Title: DJA7 Molecular chaperone Hsp40/DnaJ family protein, Arabidopsis thaliana

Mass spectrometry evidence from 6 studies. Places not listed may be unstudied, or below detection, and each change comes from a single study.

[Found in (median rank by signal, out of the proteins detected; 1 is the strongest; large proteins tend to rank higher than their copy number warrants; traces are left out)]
- seed	#2700 of 7800 (1 study)
- seedling	#2600 of 5800 (3 studies, 810 to 2600)

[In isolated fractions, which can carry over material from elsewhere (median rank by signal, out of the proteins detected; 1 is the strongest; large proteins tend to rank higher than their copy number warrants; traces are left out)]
- leaf nuclei, nuclear extract	#330 of 1600 (1 study)
- seed, polysomes	#1900 of 6400 (1 study)
- seed, monosomes	#1900 of 6300 (1 study)